CHLRE_03g148950v5 (S1 motif domain-containing protein), Chlamydomonas reinhardtii

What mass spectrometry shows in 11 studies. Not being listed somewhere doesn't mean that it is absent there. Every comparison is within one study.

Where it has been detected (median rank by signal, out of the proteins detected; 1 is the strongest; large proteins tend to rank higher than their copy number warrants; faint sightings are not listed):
  cultured cells	no. 1400 of 2700 (9 studies, middle half 1100 to 1700)

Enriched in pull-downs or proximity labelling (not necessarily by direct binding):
  anti-HA pull-downs from Chlamydomonas reinhardtii cells; HA-tagged uL5 pull-down (chloramphenicol) vs untagged control pull-down: 12-fold (n=3)
  anti-HA pull-downs from Chlamydomonas reinhardtii cells; HA-tagged uS3 pull-down (chloramphenicol) vs wild-type untagged control pull-down: quantified only in uS3 chloramphenicol (n=3)
  anti-HA pull-downs of plastid ribosomes (uL5c-HA) from Chlamydomonas reinhardtii CC-1690 cells vs anti-HA pull-downs from Chlamydomonas reinhardtii CC-1690 cells without HA-tagged protein; uL5c-HA pull-down vs untagged control, both after 15 min at 40 °C: quantified only in L5-HA 15 min heat (n=3)